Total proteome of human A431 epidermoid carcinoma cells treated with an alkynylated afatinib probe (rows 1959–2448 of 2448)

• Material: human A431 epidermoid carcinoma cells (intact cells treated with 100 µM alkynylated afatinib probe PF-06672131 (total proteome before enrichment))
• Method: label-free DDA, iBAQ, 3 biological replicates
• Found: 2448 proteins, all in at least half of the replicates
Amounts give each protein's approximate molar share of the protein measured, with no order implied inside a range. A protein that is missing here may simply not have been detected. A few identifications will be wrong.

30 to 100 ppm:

| gene | protein |
| --- | --- |
| ACOT2/ACOT1 | Acyl-coenzyme A thioesterase 2, mitochondrial |
| AFAP1L2 | Actin filament-associated protein 1-like 2 |
| BCKDHB | 2-oxoisovalerate dehydrogenase subunit beta, mitochondrial |
| CARS2 | Probable cysteine--tRNA ligase, mitochondrial |
| CCAR1 | Cell division cycle and apoptosis regulator protein 1 |
| CPSF1 | Cleavage and polyadenylation specificity factor subunit 1 |
| CWF19L1 | CWF19-like protein 1 |
| DHPS | Deoxyhypusine synthase |
| EIF2B5 | Translation initiation factor eIF2B subunit epsilon |
| ERC1 | ELKS/Rab6-interacting/CAST family member 1 |
| EXOSC7 | Exosome complex component RRP42 |
| FAM120A | Constitutive coactivator of PPAR-gamma-like protein 1 |
| FBL/FBLL1 | rRNA 2'-O-methyltransferase fibrillarin |
| GALK1 | Galactokinase |
| GATAD2A | Transcriptional repressor p66-alpha |
| GMPPA | Mannose-1-phosphate guanylyltransferase regulatory subunit alpha |
| GOLM2 | Protein GOLM2 |
| GPS1 | COP9 signalosome complex subunit 1 |
| HK2 | Hexokinase-2 |
| IAH1 | Isoamyl acetate-hydrolyzing esterase 1 homolog |
| IGF2R | Cation-independent mannose-6-phosphate receptor |
| IK | Protein Red |
| LACTB | Serine beta-lactamase-like protein LACTB, mitochondrial |
| LAMB3 | Laminin subunit beta-3 |
| LIG1 | DNA ligase 1 |
| LSG1 | Large subunit GTPase 1 homolog |
| LSM1 | U6 snRNA-associated Sm-like protein LSm1 |
| METTL1 | tRNA (guanine-N(7)-)-methyltransferase |
| MPHOSPH10 | U3 small nucleolar ribonucleoprotein protein MPP10 |
| MPST | 3-mercaptopyruvate sulfurtransferase |
| MRPL1 | Large ribosomal subunit protein uL1m |
| MRPL19 | Large ribosomal subunit protein bL19m |
| MRPL46 | Large ribosomal subunit protein mL46 |
| MRPL50 | Large ribosomal subunit protein mL50 |
| NELFCD | Negative elongation factor C/D |
| NMD3 | 60S ribosomal export protein NMD3 |
| NUP107 | Nuclear pore complex protein Nup107 |
| NUP205 | Nuclear pore complex protein Nup205 |
| NXF1 | Nuclear RNA export factor 1 |
| OGT | UDP-N-acetylglucosamine--peptide N-acetylglucosaminyltransferase 110 kDa subunit |
| PIGS | GPI-anchor transamidase component PIGS |
| PLXNB2 | Plexin-B2 |
| PPP2R1B | Serine/threonine-protein phosphatase 2A 65 kDa regulatory subunit A beta isoform |
| PPP4R1 | Serine/threonine-protein phosphatase 4 regulatory subunit 1 |
| PPP6R3 | Serine/threonine-protein phosphatase 6 regulatory subunit 3 |
| PRRC2C | Protein PRRC2C |
| PTK7 | Inactive tyrosine-protein kinase 7 |
| PTPN11 | Tyrosine-protein phosphatase non-receptor type 11 |
| PYCARD | Apoptosis-associated speck-like protein containing a CARD |
| RAB12 | Ras-related protein Rab-12 |
| RBM26 | RNA-binding protein 26 |
| RIOX2 | Ribosomal oxygenase 2 |
| SMARCA5 | SWI/SNF-related matrix-associated actin-dependent regulator of chromatin subfamily A member 5 |
| SMU1 | WD40 repeat-containing protein SMU1 |
| SNX9 | Sorting nexin-9 |
| SPAG9 | C-Jun-amino-terminal kinase-interacting protein 4 |
| SPTLC1 | Serine palmitoyltransferase 1 |
| SWAP70 | Switch-associated protein 70 |
| TECR | Very-long-chain enoyl-CoA reductase |
| TKFC | Triokinase/FMN cyclase |
| UBTF | Nucleolar transcription factor 1 |

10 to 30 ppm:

| gene | protein name |
| --- | --- |
| AATF | Protein AATF |
| ABCF3 | ATP-binding cassette sub-family F member 3 |
| ABRAXAS2 | BRISC complex subunit Abraxas 2 |
| ACIN1 | Apoptotic chromatin condensation inducer in the nucleus |
| ACSL5 | Long-chain-fatty-acid--CoA ligase 5 |
| ADPRS | ADP-ribosylhydrolase ARH3 |
| AFDN | Afadin |
| AKAP1 | A-kinase anchor protein 1, mitochondrial |
| ALDH16A1 | Aldehyde dehydrogenase family 16 member A1 |
| ANXA8L1/ANXA8 | Annexin A8-like protein 1 |
| AP1M1 | AP-1 complex subunit mu-1 |
| AP2A2 | AP-2 complex subunit alpha-2 |
| APOBEC3B | DNA dC->dU-editing enzyme APOBEC-3B |
| AQR | RNA helicase aquarius |
| ARFGAP1 | ADP-ribosylation factor GTPase-activating protein 1 |
| ARHGAP29 | Rho GTPase-activating protein 29 |
| ARHGEF1 | Rho guanine nucleotide exchange factor 1 |
| ARHGEF2 | Rho guanine nucleotide exchange factor 2 |
| ASAH1 | Acid ceramidase |
| ASPH | Aspartyl/asparaginyl beta-hydroxylase |
| ATG7 | Ubiquitin-like modifier-activating enzyme ATG7 |
| ATP6V1H | V-type proton ATPase subunit H |
| BCAR3 | Breast cancer anti-estrogen resistance protein 3 |
| BCLAF1 | Bcl-2-associated transcription factor 1 |
| BRD4/BRD3 | Bromodomain-containing protein 4 |
| BRIX1 | Ribosome biogenesis protein BRX1 homolog |
| C5orf22 | UPF0489 protein C5orf22 |
| CASP1 | Caspase-1 |
| CASP3 | Caspase-3 |
| CCNK | Cyclin-K |
| CDC23 | Cell division cycle protein 23 homolog |
| CDK11A | Cyclin-dependent kinase 11A |
| CGAS | Cyclic GMP-AMP synthase |
| CGN | Cingulin |
| CHAMP1 | Chromosome alignment-maintaining phosphoprotein 1 |
| CHD4 | Chromodomain-helicase-DNA-binding protein 4 |
| CKAP5 | Cytoskeleton-associated protein 5 |
| CLIP1 | CAP-Gly domain-containing linker protein 1 |
| CLTCL1 | Clathrin heavy chain 2 |
| COG4 | Conserved oligomeric Golgi complex subunit 4 |
| COG5 | Conserved oligomeric Golgi complex subunit 5 |
| COMMD3 | COMM domain-containing protein 3 |
| CPSF3 | Cleavage and polyadenylation specificity factor subunit 3 |
| CSNK1A1/CSNK1A1L | Casein kinase I isoform alpha |
| CTSC | Dipeptidyl peptidase 1 |
| CUL3 | Cullin-3 |
| CYB5R1 | NADH-cytochrome b5 reductase 1 |
| DBR1 | Lariat debranching enzyme |
| DCTN1 | Dynactin subunit 1 |
| DCTN3 | Dynactin subunit 3 |
| DDX20 | Probable ATP-dependent RNA helicase DDX20 |
| DDX23 | Probable ATP-dependent RNA helicase DDX23 |
| DDX42 | ATP-dependent RNA helicase DDX42 |
| DERL1 | Derlin-1 |
| DHRS7B | Dehydrogenase/reductase SDR family member 7B |
| DHX16 | Pre-mRNA-splicing factor ATP-dependent RNA helicase DHX16 |
| DHX36 | ATP-dependent DNA/RNA helicase DHX36 |
| DICER1 | Endoribonuclease Dicer |
| DIS3 | Exosome complex exonuclease RRP44 |
| DKC1 | H/ACA ribonucleoprotein complex subunit DKC1 |
| DLG1 | Disks large homolog 1 |
| DNAAF1 | Dynein axonemal assembly factor 1 |
| DNAJA3 | DnaJ homolog subfamily A member 3, mitochondrial |
| DNAJC11 | DnaJ homolog subfamily C member 11 |
| DNTTIP1 | Deoxynucleotidyltransferase terminal-interacting protein 1 |
| DNTTIP2 | Deoxynucleotidyltransferase terminal-interacting protein 2 |
| DPYSL2 | Dihydropyrimidinase-related protein 2 |
| EBNA1BP2 | Probable rRNA-processing protein EBP2 |
| EFL1 | Elongation factor-like GTPase 1 |
| EHHADH | Peroxisomal bifunctional enzyme |
| EIF2D | Eukaryotic translation initiation factor 2D |
| EIF4E2 | Eukaryotic translation initiation factor 4E type 2 |
| ELAC2 | Zinc phosphodiesterase ELAC protein 2 |
| EPHX2 | Bifunctional epoxide hydrolase 2 |
| ERI3 | ERI1 exoribonuclease 3 |
| EXOC2 | Exocyst complex component 2 |
| EXOC4 | Exocyst complex component 4 |
| EXOSC10 | Exosome complex component 10 |
| FAM162A | Protein FAM162A |
| FAM50A | Protein FAM50A |
| FAM91A1 | Protein FAM91A1 |
| FMR1 | Fragile X messenger ribonucleoprotein 1 |
| FN3KRP | Ketosamine-3-kinase |
| FNTA | Protein farnesyltransferase/geranylgeranyltransferase type-1 subunit alpha |
| FTO | Alpha-ketoglutarate-dependent dioxygenase FTO |
| GALNT3 | Polypeptide N-acetylgalactosaminyltransferase 3 |
| GALNT7 | N-acetylgalactosaminyltransferase 7 |
| GAR1 | H/ACA ribonucleoprotein complex subunit 1 |
| GBA1 | Lysosomal acid glucosylceramidase |
| GBE1 | 1,4-alpha-glucan-branching enzyme |
| GEMIN5 | Gem-associated protein 5 |
| GET4 | Golgi to ER traffic protein 4 homolog |
| GIGYF2 | GRB10-interacting GYF protein 2 |
| GINS4 | DNA replication complex GINS protein SLD5 |
| GLA | Alpha-galactosidase A |
| GLG1 | Golgi apparatus protein 1 |
| GMDS | GDP-mannose 4,6 dehydratase |
| GMPPB | Mannose-1-phosphate guanylyltransferase catalytic subunit beta |
| GNA11/GNA14 | Guanine nucleotide-binding protein subunit alpha-11 |
| GNA13 | Guanine nucleotide-binding protein subunit alpha-13 |
| GPN1 | GPN-loop GTPase 1 |
| GSDME | Gasdermin-E |
| GSK3A | Glycogen synthase kinase-3 alpha |
| GTF2E1 | General transcription factor IIE subunit 1 |
| GTF2E2 | Transcription initiation factor IIE subunit beta |
| GTF2F2 | General transcription factor IIF subunit 2 |
| GTPBP4 | GTP-binding protein 4 |
| HDAC1 | Histone deacetylase 1 |
| HDHD2 | Haloacid dehalogenase-like hydrolase domain-containing protein 2 |
| HS2ST1 | Heparan sulfate 2-O-sulfotransferase 1 |
| HSP90AA4P | Putative heat shock protein HSP 90-alpha A4 |
| HSPA2 | Heat shock-related 70 kDa protein 2 |
| HSPA4L | Heat shock 70 kDa protein 4L |
| HTATSF1 | 17S U2 SnRNP complex component HTATSF1 |
| IFIT1/IFIT1B | Antiviral innate immune response effector IFIT1 |
| IFIT3 | Interferon-induced protein with tetratricopeptide repeats 3 |
| IFIT5 | Interferon-induced protein with tetratricopeptide repeats 5 |
| IL18 | Interleukin-18 |
| ILVBL | 2-hydroxyacyl-CoA lyase 2 |
| INTS3 | Integrator complex subunit 3 |
| INTS7 | Integrator complex subunit 7 |
| INTS9 | Integrator complex subunit 9 |
| ISY1 | Pre-mRNA-splicing factor ISY1 homolog |
| ITCH | E3 ubiquitin-protein ligase Itchy homolog |
| ITGA5 | Integrin alpha-5 |
| KDM1A | Lysine-specific histone demethylase 1A |
| KIF2C | Kinesin-like protein KIF2C |
| KIF4A | Chromosome-associated kinesin KIF4A |
| KLC1 | Kinesin light chain 1 |
| L1RE1 | LINE-1 retrotransposable element ORF1 protein |
| LAMC2 | Laminin subunit gamma-2 |
| LAMP2 | Lysosome-associated membrane glycoprotein 2 |
| LAS1L | Ribosomal biogenesis protein LAS1L |
| LDLR | Low-density lipoprotein receptor |
| LNPEP | Leucyl-cystinyl aminopeptidase |
| LZIC | Protein LZIC |
| MAIP1 | m-AAA protease-interacting protein 1, mitochondrial |
| MAP2K4 | Dual specificity mitogen-activated protein kinase kinase 4 |
| MLH1 | DNA mismatch repair protein Mlh1 |
| MMS19 | MMS19 nucleotide excision repair protein homolog |
| MOCS3 | Adenylyltransferase and sulfurtransferase MOCS3 |
| MRE11 | Double-strand break repair protein MRE11 |
| MRPL15 | Large ribosomal subunit protein uL15m |
| MRPL47 | Large ribosomal subunit protein uL29m |
| MRPS2 | Small ribosomal subunit protein uS2m |
| MRPS30 | Large ribosomal subunit protein mL65 |
| MRPS35 | Small ribosomal subunit protein mS35 |
| MVD | Diphosphomevalonate decarboxylase |
| MYBBP1A | Myb-binding protein 1A |
| MYH14 | Myosin-14 |
| MYO1B | Unconventional myosin-Ib |
| MYO1C | Unconventional myosin-Ic |
| MYO6 | Unconventional myosin-VI |
| NAA25 | N-alpha-acetyltransferase 25, NatB auxiliary subunit |
| NACC1 | Nucleus accumbens-associated protein 1 |
| NAPRT | Nicotinate phosphoribosyltransferase |
| NCKAP1 | Nck-associated protein 1 |
| NCOA5 | Nuclear receptor coactivator 5 |
| NELFB | Negative elongation factor B |
| NF1 | Neurofibromin |
| NFKB1 | Nuclear factor NF-kappa-B p105 subunit |
| NFS1 | Cysteine desulfurase |
| NOC2L | Nucleolar complex protein 2 homolog |
| NOL6 | Nucleolar protein 6 |
| NPTN | Neuroplastin |
| NUCB2 | Nucleobindin-2 |
| NUFIP2 | FMR1-interacting protein NUFIP2 |
| NUP133 | Nuclear pore complex protein Nup133 |
| NUP214 | Nuclear pore complex protein Nup214 |
| NUP88 | Nuclear pore complex protein Nup88 |
| NXN | Nucleoredoxin |
| OGA | Protein O-GlcNAcase |
| OGFR | Opioid growth factor receptor |
| OSBPL11 | Oxysterol-binding protein-related protein 11 |
| OSBPL8 | Oxysterol-binding protein-related protein 8 |
| OSBPL9 | Oxysterol-binding protein-related protein 9 |
| OTUD6B | Deubiquitinase OTUD6B |
| PACSIN3 | Protein kinase C and casein kinase substrate in neurons protein 3 |
| PAF1 | RNA polymerase II-associated factor 1 homolog |
| PAK1IP1 | p21-activated protein kinase-interacting protein 1 |
| PAPSS2 | Bifunctional 3'-phosphoadenosine 5'-phosphosulfate synthase 2 |
| PATL1 | Protein PAT1 homolog 1 |
| PCF11 | Pre-mRNA cleavage complex 2 protein Pcf11 |
| PCID2 | PCI domain-containing protein 2 |
| PCM1 | Pericentriolar material 1 protein |
| PDCD2 | Programmed cell death protein 2 |
| PDE4DIP/CRACR2B/TCHH | Myomegalin |
| PDHA1 | Pyruvate dehydrogenase E1 component subunit alpha, somatic form, mitochondrial |
| PDLIM7 | PDZ and LIM domain protein 7 |
| PDS5A | Sister chromatid cohesion protein PDS5 homolog A |
| PES1 | Pescadillo homolog |
| PFKM | ATP-dependent 6-phosphofructokinase, muscle type |
| PHF6 | PHD finger protein 6 |
| PHLDB2 | Pleckstrin homology-like domain family B member 2 |
| PI4K2A | Phosphatidylinositol 4-kinase type 2-alpha |
| PIH1D1 | PIH1 domain-containing protein 1 |
| PIP4K2C | Phosphatidylinositol 5-phosphate 4-kinase type-2 gamma |
| PLCB3 | 1-phosphatidylinositol 4,5-bisphosphate phosphodiesterase beta-3 |
| PLRG1 | Pleiotropic regulator 1 |
| PML | Protein PML |
| PMPCA | Mitochondrial-processing peptidase subunit alpha |
| POGLUT1 | Protein O-glucosyltransferase 1 |
| POLD1 | DNA polymerase delta catalytic subunit |
| POLD2 | DNA polymerase delta subunit 2 |
| POLD3 | DNA polymerase delta subunit 3 |
| POLR1F | DNA-directed RNA polymerase I subunit RPA43 |
| POP1 | Ribonucleases P/MRP protein subunit POP1 |
| PPAN | Suppressor of SWI4 1 homolog |
| PPIC | Peptidyl-prolyl cis-trans isomerase C |
| PPL | Periplakin |
| PRKCI | Protein kinase C iota type |
| PROSER2 | Proline and serine-rich protein 2 |
| PRPF38B | Pre-mRNA-splicing factor 38B |
| PRRC2A | Protein PRRC2A |
| PTCD3 | Small ribosomal subunit protein mS39 |
| PTGES2 | Prostaglandin E synthase 2 |
| PYGB | Glycogen phosphorylase, brain form |
| RAB11FIP1 | Rab11 family-interacting protein 1 |
| RAB23 | Ras-related protein Rab-23 |
| RAB3GAP1 | Rab3 GTPase-activating protein catalytic subunit |
| RAD50 | DNA repair protein RAD50 |
| RANBP10 | Ran-binding protein 10 |
| RAP1GDS1 | Rap1 GTPase-GDP dissociation stimulator 1 |
| RBM10 | RNA-binding protein 10 |
| RBM47 | RNA-binding protein 47 |
| RCL1 | RNA 3'-terminal phosphate cyclase-like protein |
| RIC8A | Chaperone Ric-8A |
| RIOX1 | Ribosomal oxygenase 1 |
| RMDN3 | Regulator of microtubule dynamics protein 3 |
| ROBO4 | Roundabout homolog 4 |
| RPP40 | Ribonuclease P protein subunit p40 |
| RRBP1 | Ribosome-binding protein 1 |
| RRP12 | RRP12-like protein |
| RTF1 | RNA polymerase-associated protein RTF1 homolog |
| RTF2 | Replication termination factor 2 |
| RUFY1 | RUN and FYVE domain-containing protein 1 |
| SARG | Specifically androgen-regulated gene protein |
| SART1 | U4/U6.U5 tri-snRNP-associated protein 1 |
| SCAF8/SCAF4 | SR-related and CTD-associated factor 8 |
| SCRIB | Protein scribble homolog |
| SCYL1 | N-terminal kinase-like protein |
| SEC16A | Protein transport protein Sec16A |
| SEC63 | Translocation protein SEC63 homolog |
| SEPTIN8 | Septin-8 |
| SHTN1 | Shootin-1 |
| SLC25A1 | Tricarboxylate transport protein, mitochondrial |
| SLC33A1 | Acetyl-coenzyme A transporter 1 |
| SLC7A1 | High affinity cationic amino acid transporter 1 |
| SLK | STE20-like serine/threonine-protein kinase |
| SMAD2/SMAD9 | Mothers against decapentaplegic homolog 2 |
| SMCHD1 | Structural maintenance of chromosomes flexible hinge domain-containing protein 1 |
| SMG9 | Nonsense-mediated mRNA decay factor SMG9 |
| SNTB2 | Beta-2-syntrophin |
| SNX17 | Sorting nexin-17 |
| SNX27 | Sorting nexin-27 |
| SOAT1 | Sterol O-acyltransferase 1 |
| SPAG1 | Sperm-associated antigen 1 |
| SPATS2L | SPATS2-like protein |
| SRPK1 | SRSF protein kinase 1 |
| SRRM1 | Serine/arginine repetitive matrix protein 1 |
| SSH3 | Protein phosphatase Slingshot homolog 3 |
| STAMBP | STAM-binding protein |
| STAU2 | Double-stranded RNA-binding protein Staufen homolog 2 |
| STK10 | Serine/threonine-protein kinase 10 |
| STRBP | Spermatid perinuclear RNA-binding protein |
| STRIP1 | Striatin-interacting protein 1 |
| STRN | Striatin |
| STT3B | Dolichyl-diphosphooligosaccharide--protein glycosyltransferase subunit STT3B |
| STX4 | Syntaxin-4 |
| SUN1 | SUN domain-containing protein 1 |
| SUPT5H | Transcription elongation factor SPT5 |
| SYMPK | Symplekin |
| SYNE1 | Nesprin-1 |
| TBC1D15 | TBC1 domain family member 15 |
| TBCD | Tubulin-specific chaperone D |
| TBCE | Tubulin-specific chaperone E |
| TBRG4 | FAST kinase domain-containing protein 4 |
| TCAF1 | TRPM8 channel-associated factor 1 |
| TFCP2 | Alpha-globin transcription factor CP2 |
| THBS1 | Thrombospondin-1 |
| THOC1 | THO complex subunit 1 |
| THOC2 | THO complex subunit 2 |
| TIA1 | Cytotoxic granule associated RNA binding protein TIA1 |
| TMEM41A | Transmembrane protein 41A |
| TNKS1BP1 | 182 kDa tankyrase-1-binding protein |
| TNPO2 | Transportin-2 |
| TOM1L1 | TOM1-like protein 1 |
| TOP2A | DNA topoisomerase 2-alpha |
| TRAF2 | TNF receptor-associated factor 2 |
| TRIM47 | E3 ubiquitin-protein ligase TRIM47 |
| TRIP10 | Cdc42-interacting protein 4 |
| TRIP6 | Thyroid receptor-interacting protein 6 |
| TRMT1 | tRNA (guanine(26)-N(2))-dimethyltransferase |
| TRMT11 | tRNA (guanine(10)-N(2))-methyltransferase TRMT11 |
| TRMT1L | tRNA (guanine(27)-N(2))-dimethyltransferase |
| TSFM | Elongation factor Ts, mitochondrial |
| TSR1 | Pre-rRNA-processing protein TSR1 homolog |
| TST | Thiosulfate sulfurtransferase |
| TTC27 | Tetratricopeptide repeat protein 27 |
| UBAP2 | Ubiquitin-associated protein 2 |
| UBQLN2 | Ubiquilin-2 |
| UBR2 | E3 ubiquitin-protein ligase UBR2 |
| UBR4 | E3 ubiquitin-protein ligase UBR4 |
| UFL1 | E3 UFM1-protein ligase 1 |
| USP15 | Ubiquitin carboxyl-terminal hydrolase 15 |
| UTP14A | U3 small nucleolar RNA-associated protein 14 homolog A |
| UTP15 | U3 small nucleolar RNA-associated protein 15 homolog |
| UTP18 | U3 small nucleolar RNA-associated protein 18 homolog |
| VAT1 | Synaptic vesicle membrane protein VAT-1 homolog |
| WDR12 | Ribosome biogenesis protein WDR12 |
| WDR82 | WD repeat-containing protein 82 |
| WNK1 | Serine/threonine-protein kinase WNK1 |
| YJU2 | Splicing factor YJU2 |
| YME1L1 | ATP-dependent zinc metalloprotease YME1L1 |
| YTHDF3 | YTH domain-containing family protein 3 |
| ZC3H4 | Zinc finger CCCH domain-containing protein 4 |
| ZFR | Zinc finger RNA-binding protein |
| ZNF185 | Zinc finger protein 185 |
| ZNF622 | Cytoplasmic 60S subunit biogenesis factor ZNF622 |
| ZPR1 | Zinc finger protein ZPR1 |
| ZW10 | Centromere/kinetochore protein zw10 homolog |

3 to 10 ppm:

| gene | protein |
| --- | --- |
| ADAM10 | Disintegrin and metalloproteinase domain-containing protein 10 |
| ADAM9 | Disintegrin and metalloproteinase domain-containing protein 9 |
| ALDH5A1 | Succinate-semialdehyde dehydrogenase, mitochondrial |
| ANAPC7 | Anaphase-promoting complex subunit 7 |
| ANKHD1/ANKRD17 | Ankyrin repeat and KH domain-containing protein 1 |
| ANLN | Anillin |
| APP | Amyloid-beta precursor protein |
| ASMTL | Probable bifunctional dTTP/UTP pyrophosphatase/methyltransferase protein |
| BCR | Breakpoint cluster region protein |
| CBS | Cystathionine beta-synthase |
| CCDC22 | Coiled-coil domain-containing protein 22 |
| CPS1 | Carbamoyl-phosphate synthase [ammonia], mitochondrial |
| CPT2 | Carnitine O-palmitoyltransferase 2, mitochondrial |
| CWC22 | Pre-mRNA-splicing factor CWC22 homolog |
| DDX18 | ATP-dependent RNA helicase DDX18 |
| DHX37 | Probable ATP-dependent RNA helicase DHX37 |
| DHX38 | Pre-mRNA-splicing factor ATP-dependent RNA helicase PRP16 |
| DIAPH3 | Protein diaphanous homolog 3 |
| DIP2B | Disco-interacting protein 2 homolog B |
| DNAJC13 | DnaJ homolog subfamily C member 13 |
| ELP3 | Elongator complex protein 3 |
| ENO2 | Gamma-enolase |
| EPPK1 | Epiplakin |
| FANCI | Fanconi anemia group I protein |
| FOCAD | Focadhesin |
| GAPVD1 | GTPase-activating protein and VPS9 domain-containing protein 1 |
| GBP6 | Guanylate-binding protein 6 |
| GOLGA5 | Golgin subfamily A member 5 |
| GOLGB1 | Golgin subfamily B member 1 |
| GTF3C1 | General transcription factor 3C polypeptide 1 |
| GTF3C4 | General transcription factor 3C polypeptide 4 |
| GTPBP1 | GTP-binding protein 1 |
| HECTD1 | E3 ubiquitin-protein ligase HECTD1 |
| HGH1 | Protein HGH1 homolog |
| HIP1R | Huntingtin-interacting protein 1-related protein |
| HSPA13 | Heat shock 70 kDa protein 13 |
| INF2 | Inverted formin-2 |
| INTS14 | Integrator complex subunit 14 |
| IWS1 | Protein IWS1 homolog |
| LAMB1 | Laminin subunit beta-1 |
| LAMC1 | Laminin subunit gamma-1 |
| LEMD3 | Inner nuclear membrane protein Man1 |
| LTV1 | Protein LTV1 homolog |
| LUZP1 | Leucine zipper protein 1 |
| MDC1 | Mediator of DNA damage checkpoint protein 1 |
| MISP | Mitotic interactor and substrate of PLK1 |
| MOCOS | Molybdenum cofactor sulfurase |
| MX1 | Interferon-induced GTP-binding protein Mx1 |
| MYH10 | Myosin-10 |
| MYH7/MYH6/MYH1/… | Myosin-7 |
| MYLK | Myosin light chain kinase, smooth muscle |
| NEDD4/NEDD4L | E3 ubiquitin-protein ligase NEDD4 |
| NUMA1 | Nuclear mitotic apparatus protein 1 |
| NUP210 | Nuclear pore membrane glycoprotein 210 |
| NUP54 | Nucleoporin p54 |
| OSBPL1A | Oxysterol-binding protein-related protein 1 |
| OSBPL3 | Oxysterol-binding protein-related protein 3 |
| PALLD | Palladin |
| PAPOLA/PAPOLB | Poly(A) polymerase alpha |
| PARP14 | Protein mono-ADP-ribosyltransferase PARP14 |
| PARP9 | Protein mono-ADP-ribosyltransferase PARP9 |
| PDCD11 | Protein RRP5 homolog |
| PIK3R4 | Phosphoinositide 3-kinase regulatory subunit 4 |
| POLR1A | DNA-directed RNA polymerase I subunit RPA1 |
| PPP1R10 | Serine/threonine-protein phosphatase 1 regulatory subunit 10 |
| PPP4R3A | Serine/threonine-protein phosphatase 4 regulatory subunit 3A |
| PSME4 | Proteasome activator complex subunit 4 |
| PTK2 | Focal adhesion kinase 1 |
| PUS1 | Pseudouridylate synthase 1 homolog |
| RB1 | Retinoblastoma-associated protein |
| RBM12B | RNA-binding protein 12B |
| RBM27 | RNA-binding protein 27 |
| REPS1 | RalBP1-associated Eps domain-containing protein 1 |
| RNF213 | E3 ubiquitin-protein ligase RNF213 |
| ROCK2 | Rho-associated protein kinase 2 |
| RPAP2 | Putative RNA polymerase II subunit B1 CTD phosphatase RPAP2 |
| SAFB2 | Scaffold attachment factor B2 |
| SCFD2 | Sec1 family domain-containing protein 2 |
| SCYL2 | SCY1-like protein 2 |
| SEC24A | Protein transport protein Sec24A |
| SEC24D | Protein transport protein Sec24D |
| SIN3A | Paired amphipathic helix protein Sin3a |
| SKIC3 | Superkiller complex protein 3 |
| SMPD4 | Sphingomyelin phosphodiesterase 4 |
| SON | Protein SON |
| STAG2 | Cohesin subunit SA-2 |
| STAT2 | Signal transducer and activator of transcription 2 |
| STK4 | Serine/threonine-protein kinase 4 |
| SUGP1 | SURP and G-patch domain-containing protein 1 |
| TAOK1/TAOK3 | Serine/threonine-protein kinase TAO1 |
| TBK1 | Serine/threonine-protein kinase TBK1 |
| TRIM56 | E3 ubiquitin-protein ligase TRIM56 |
| TTI1 | TELO2-interacting protein 1 homolog |
| USP19 | Ubiquitin carboxyl-terminal hydrolase 19 |
| USP8 | Ubiquitin carboxyl-terminal hydrolase 8 |
| WDHD1 | WD repeat and HMG-box DNA-binding protein 1 |
| WDR11 | WD repeat-containing protein 11 |
| WDR26 | WD repeat-containing protein 26 |
| WDR70 | WD repeat-containing protein 70 |
| XRN1 | 5'-3' exoribonuclease 1 |

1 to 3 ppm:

| symbol | description |
| --- | --- |
| KNTC1 | Kinetochore-associated protein 1 |
| MACF1 | Microtubule-actin cross-linking factor 1, isoforms 1/2/3/4/5 |
| MON2 | Protein MON2 homolog |
| NUP188 | Nucleoporin NUP188 |
| UACA | Uveal autoantigen with coiled-coil domains and ankyrin repeats |
| VPS13C | Intermembrane lipid transfer protein VPS13C |

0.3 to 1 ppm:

| gene | protein |
| --- | --- |
| TTN | Titin |
| USP24 | Ubiquitin carboxyl-terminal hydrolase 24 |